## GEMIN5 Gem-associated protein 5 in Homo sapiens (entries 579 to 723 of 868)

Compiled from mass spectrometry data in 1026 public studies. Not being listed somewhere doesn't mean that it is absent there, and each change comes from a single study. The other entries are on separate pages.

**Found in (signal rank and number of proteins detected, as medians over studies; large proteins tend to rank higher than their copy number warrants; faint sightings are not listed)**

- astrocytes (Homo sapiens with Severe acute respiratory syndrome coronavirus 2) [#3100 of 5600 (1 study)]
- LOUCY cells [#2500 of 3600 (1 study)]
- CaOV3 cells [#2900 of 5000 (1 study)]
- neurons [#3100 of 5800 (1 study)]
- astrocytes [#3100 of 5600 (1 study)]
- gingival fibroblasts (Homo sapiens with Human alphaherpesvirus 1) [#3000 of 5200 (1 study)]
- peripheral blood leukocytes [#2700 of 4100 (1 study)]
- patient-derived glioblastoma cells [#2700 of 4100 (1 study)]
- jejunal enteroids [#3500 of 6700 (1 study)]
- astrocytes (Homo sapiens with Human immunodeficiency virus 1 with Severe acute respiratory syndrome coronavirus 2) [#3200 of 5600 (1 study)]
- KURAMOCHI cells [#3100 of 5100 (1 study)]
- coronary artery endothelial cells [#3000 of 4800 (1 study)]
- hippocampus [#3000 of 4800 (1 study)]
- endothelial colony forming cells [#4000 of 8300 (1 study)]
- skin [#3000 of 4800 (3 studies, 2500 to 3300)]
- liver [#3200 of 5200 (6 studies, 2400 to 3500)]
- diffuse intrinsic pontine glioma cells [#2800 of 4100 (1 study)]
- prostate cancer organoids [#3800 of 7100 (1 study)]
- CD8+ CAR-T cells [#3600 of 6400 (1 study)]
- craniopharyngioma [#3300 of 5300 (1 study)]
- exocrine pancreas parenchyma [#3500 of 5900 (1 study)]
- HK-2 cells (Homo sapiens with Severe acute respiratory syndrome coronavirus 2) [#3000 of 4300 (1 study)]
- skin tumor [#3700 of 6500 (1 study)]
- colon mucosa [#3200 of 4900 (1 study)]
- kidney cortex [#3600 of 6200 (1 study)]
- substantia nigra [#3400 of 5200 (1 study)]
- vertebra [#3600 of 5700 (1 study)]
- metastatic pancreatic ductal adenocarcinoma tumor [#4000 of 7000 (1 study)]
- cerebral cortex [#3800 of 6100 (2 studies, 3500 to 4100)]
- blood neutrophils [#3500 of 5000 (1 study)]
- pancreas [#4000 of 6300 (2 studies, 3900 to 4000)]
- left ventricle [#3900 of 6200 (3 studies, 2400 to 4300)]
- head and neck squamous cell carcinoma tumor [#4800 of 9200 (1 study)]
- induced hepatocytes [#3900 of 5900 (1 study)]
- exocrine pancreas [#4200 of 6700 (1 study)]
- thoracic aorta [#4400 of 6800 (1 study)]
- microglia [#4700 of 7200 (1 study)]
- skin organoid epidermis [#4900 of 7100 (1 study)]

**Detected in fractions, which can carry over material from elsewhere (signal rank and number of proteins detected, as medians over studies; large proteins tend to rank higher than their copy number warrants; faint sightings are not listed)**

- K562 cells, NP-40-soluble fraction [#350 of 5400 (1 study)]
- Huh7 cells, cytoplasm [#360 of 5700 (1 study)]
- HEK293T cells, microsomes [#400 of 6400 (1 study)]
- fibroblasts, cytosol [#460 of 6100 (1 study)]
- fibroblasts, cytosol (Homo sapiens with Murine respirovirus) [#470 of 5900 (1 study)]
- MDA-MB-231 cells, sheddome supernatant [#290 of 2100 (1 study)]
- fibroblasts, organelles (Homo sapiens with Murine respirovirus) [#540 of 6700 (1 study)]
- HEK293 cells, cytosol [#400 of 3500 (1 study)]
- MDA-MB-231 cells, extracellular vesicles [#310 of 2000 (1 study)]
- fibroblasts, organelles [#630 of 6700 (1 study)]
- HCT116 cells, nucleus [#450 of 2900 (2 studies, 110 to 800)]
- HL-60 cells, nucleus [#320 of 1300 (1 study)]
- MEG-01 cells, secretome [#430 of 2300 (1 study)]
- BV-173 cells, cell surface [#450 of 2500 (1 study)]
- HCT116 cells, cytoplasm [#490 of 3000 (2 studies, 400 to 590)]
- HEK293F cells, sucrose cushion pellet [#430 of 2000 (1 study)]
- HBEC34-KT cells, culture medium [#730 of 5000 (1 study)]
- U2OS cells, microtubule-enriched residue [#600 of 2800 (1 study)]
- MIA PaCa-2 cells, culture medium [#560 of 2500 (1 study)]
- HEK293T cells, FUS droplets [#550 of 2400 (1 study)]
- AMO-1 cells, cell surface [#580 of 2600 (1 study)]
- rhabdomyosarcoma cells, membranes [#770 of 4500 (1 study)]
- HEK293 cells, chromatin [#770 of 4500 (1 study)]
- IMR-90 cells, insoluble fraction [#1000 of 7300 (1 study)]
- RS4;11 cells, cell surface [#610 of 2400 (1 study)]
- HEK293F cells, cytoplasm [#960 of 5700 (1 study)]
- RPMI 8226 cells, cell surface [#740 of 3400 (1 study)]
- LS1034 cells, culture medium [#990 of 5700 (1 study)]
- Huh7 cells, nucleus [#880 of 4200 (1 study)]
- virions (Zaire ebolavirus with Homo sapiens) [#800 of 3300 (1 study)]
- LAPC-4 cells, extracellular vesicles [#1100 of 5600 (1 study)]
- pancreatic cancer cell lines, culture medium [#950 of 4100 (1 study)]
- ARH-77 cells, cell surface [#740 of 2500 (1 study)]
- L363 cells, cell surface [#820 of 3000 (1 study)]
- RPE1 cells, chromatin [#1100 of 4600 (1 study)]
- HEK293T cells, extracellular vesicles [#1100 of 4200 (1 study)]
- lung cancer cell lines, culture medium [#1100 of 4100 (1 study)]
- fibroblasts, nucleus [#1400 of 6600 (1 study)]
- fibroblasts, nucleus (Homo sapiens with Murine respirovirus) [#1400 of 6600 (1 study)]
- Jurkat cells, extracellular vesicles [#1100 of 3600 (1 study)]
- cancer-associated fibroblasts, culture medium [#1200 of 4100 (1 study)]
- HEK293 cells, soluble fraction [#1200 of 4300 (1 study)]
- colorectal cancer cell lines, culture medium [#1200 of 4100 (1 study)]
- NGP cells, plasma membrane [#1600 of 5500 (1 study)]
- A549 cells, late endosomes (Homo sapiens with Influenza A virus) [#1800 of 7200 (1 study)]
- A549 cells, early endosomes (Homo sapiens with Influenza A virus) [#1900 of 7400 (1 study)]
- angular gyrus, sarkosyl-insoluble fraction [#2100 of 7500 (1 study)]

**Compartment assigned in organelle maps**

- nucleus [U2OS cells, MRC-5 cells, HCT116 cells]

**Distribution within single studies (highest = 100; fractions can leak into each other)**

- LCC2 cells 100, BT-549 cells 83, HCC1937 cells 79, MCF7 cells 75, down to HCC70 cells 49
- induced pluripotent stem cells 100, neural progenitor cells 21, cortical neurons 20
- liver sinusoidal endothelial cells 100, hepatic stellate cells 48, Kupffer cells 29, hepatocytes 26
- induced pluripotent stem cells 100, embryoid bodies 62, foreskin fibroblasts 56
- RKO cells 100, induced pluripotent stem cells 64, HT-29 cells 47
- PLB-985 cells 100, UT-7 cells 87, HL-60 cells 86, SIG-M5 cells 71, down to KG-1a cells 30
- embryonic stem cells 100, 2102Ep cells 65, foreskin fibroblasts 15
- HEK293T cells 100, SK-N-AS cells 96, CAL-33 cells 81, Jurkat cells 45
- HCT116 cells 100, HEK293T cells 62, U2OS cells 57, RPE1 cells 41
- HLE cells 100, HuH-1 cells 94, SNU-182 cells 85, HepG2 cells 83, down to Hep3B cells 32
- MIA PaCa-2 cells 100, AsPC-1 cells 44, PANC-1 cells 42, SW1990 cells 41, down to HPAC cells 33
- RKO cells 100, MCF7 cells 60, A549 cells 57, K562 cells 56, down to LNCaP cells 12
- PH5CM-LTb1 cells 100, PH5CH-LTm cells 97, HLE cells 92, HuH-1 cells 87, down to Hep3B cells 29
- A2780 cells 100, ES-2 cells 99, OVSAHO cells 97, IGROV1 cells 83, down to KURAMOCHI cells 46
- MCF10A cells 100, BT-549 cells 95, MDA-MB-231 cells 45
- fractions of HEK293T cells: microsomes 100, whole 42, REEP5-positive ER membrane vesicles 31
- fractions of HEK293T cells: microsomes 100, SEC61b-positive ER membrane vesicles 61, whole 41
- fractions of MDA-MB-231 cells: small extracellular vesicles 100, blebbisomes 71, motile vesicles 54, large extracellular vesicles 29

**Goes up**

- primary B cells isolated from human peripheral blood and cultured; EBV infection (2 days) vs uninfected: 1.7-fold (n=3)
- primary B cells isolated from human peripheral blood and cultured; EBV infection (4 days) vs uninfected: 1.9-fold (n=3)
- primary B cells isolated from human peripheral blood and cultured; EBV infection (7 days) vs uninfected: 1.5-fold (n=3)
- human Calu-3 cells; SARS-CoV-2 infection (24 h) vs mock: 1.5-fold (n=3)
- primary chronic lymphocytic leukemia B cells from peripheral blood of patients, cultured ex vivo; 48 h after BCR stimulation vs before stimulation: 1.8-fold (n=6)
- colon tissue from colorectal cancer patients; colorectal cancer tumor vs adjacent normal tissue: 1.6-fold (n=45)
- human induced pluripotent stem cells 201B7 vs human dermal fibroblasts HDF1388 in culture; iPSC 201B7 vs parental dermal fibroblasts: 2.1-fold (n=3)
- small extracellular vesicles from the supernatant of human iPSC-derived astrocytes; JC polyomavirus infection (day 14) vs mock infection: 2.3-fold (n=4)
- small extracellular vesicles from the supernatant of human iPSC-derived astrocytes; JC polyomavirus infection (day 21) vs mock infection: 2.3-fold (n=4)
- small extracellular vesicles from the supernatant of human iPSC-derived astrocytes; JC polyomavirus infection (day 28) vs mock infection: 2-fold (n=4)
- human K029A melanoma cells; chronic BRAF-inhibitor resistant vs parental, both DMSO-treated: 1.5-fold (n=3)
- kidney organoids differentiated from human induced pluripotent stem cells; day 34 vs day 22 of differentiation: 1.5-fold (n=3)
- liver tissue from patients with hepatocellular carcinoma; hepatocellular carcinoma tumor vs adjacent non-tumor tissue: 2.8-fold (n=124)
- human induced pluripotent stem cell-derived retinal pigment epithelium monolayers; 48 h after enzymatic dissociation vs undissociated monolayer: 1.4-fold (n=3)
- full-thickness skin biopsies from leg wounds of healthy older adults; 2 days after wounding vs 1 day after wounding: 4-fold (n=14)
- full-thickness skin biopsies from leg wounds of healthy older adults; 7 days after wounding vs 1 day after wounding: 1.7-fold (n=14)
- in vitro stimulated primary human T cells; chronic vs acute stimulation at day 6: 1.6-fold (n=3)
- in vitro stimulated primary human T cells; chronic vs acute stimulation at day 8: 1.8-fold (n=3)

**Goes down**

- human A549 lung carcinoma cells; PRDX6 knockdown vs control siRNA, both with 4 Gy ionizing radiation: 1.7-fold (n=3)
- human ASC/TERT1 adipose-derived mesenchymal stem cells carrying an empty vector; osteogenic induction for 14 days vs growth medium (day 0), mock control cells: 1.7-fold (n=3)
- chromatin fraction of human BLaER1 cells; 24 h after induction vs uninduced, both DMSO vehicle: 1.6-fold (n=3)
- human cerebral organoids derived from stem cells; day 70 vs day 0 of differentiation: 1.3-fold (n=4)
- human cerebral organoids derived from stem cells; day 120 vs day 0 of differentiation: 1.4-fold (n=4)
- 10-week cortical organoids differentiated from human induced pluripotent stem cells vs human induced pluripotent stem cells (UCLiOO017-A-1 line); cortical organoids (IDMA medium) vs undifferentiated iPSCs: 3.3-fold (n=3)
- 10-week cortical organoids differentiated from human induced pluripotent stem cells vs human induced pluripotent stem cells (UCLiOO017-A-1 line); cortical organoids (BrainPhys medium) vs undifferentiated iPSCs: 4.4-fold (n=3)
- CT5-3hTERT cancer-associated fibroblast spheroids; luminespib vs DMSO: 1.6-fold (n=3)
- human cultured cell line; 17-AAG vs DMSO, in wild-type cells: 1.5-fold (n=3)
- human cultured cell line; 17-AAG vs DMSO, in CHIP knockout cells: 1.5-fold (n=3)
- cultured human cells; FBL knockdown vs scrambled control, 96 h: 1.4-fold (n=3)
- embryoid bodies differentiated from human hi12 iPSCs vs human hi12 induced pluripotent stem cells; embryoid bodies vs iPSCs: 1.6-fold (n=3)
- embryoid bodies differentiated from human HS980 embryonic stem cells vs human HS980 embryonic stem cells; embryoid body differentiation vs undifferentiated stem cells: 1.6-fold (n=3)
- human GSC456 glioblastoma stem cells; YRDC knockdown vs control knockdown, both in high threonine medium: 1.5-fold (n=4)
- human HEK293 cells; MRPS27 knockout vs wild type: 1.5-fold (n=4)
- human HEK293T cells; chronic heat stress 39 °C for 4 days vs 37 °C, Hsp90α knockout: 1.7-fold (n=3)
- human HEK293T cells; chronic heat stress 39 °C for 4 days vs 37 °C, Hsp90β knockout: 1.6-fold (n=3)
- human HEK293T cells; cysteine-free medium vs complete medium (24 h): 1.7-fold (n=4)
- human hematopoietic stem cells cultured ex vivo; day 11 vs day 7 of culture: 2.8-fold (n=4)
- human induced pluripotent stem cells undergoing hepatogenic differentiation; day 12 of hepatogenic differentiation vs day 0 undifferentiated: 5.4-fold (n=4)
- human induced pluripotent stem cells undergoing hepatogenic differentiation; day 20 of HC3X differentiation vs day 0 undifferentiated: 9.8-fold (n=4)
- human HL-60 cells; ATRA (10 µM, 72 h) vs no ATRA, wild type: 2.4-fold (n=2)
- human HL-60 clone 15 cells; sodium butyrate (0.5 mM, 5 days) vs undifferentiated: 1.7-fold (n=4)